hsf1 (heat shock transcription factor 1), Danio rerio

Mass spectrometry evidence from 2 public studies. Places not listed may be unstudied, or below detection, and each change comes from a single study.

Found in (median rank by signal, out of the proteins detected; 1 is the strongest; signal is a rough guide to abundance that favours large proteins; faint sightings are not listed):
- larval trunk: no. 3700 of 6800 (1 study)
- atrium: no. 3400 of 5300 (1 study)
- ventricle: no. 3400 of 5000 (1 study)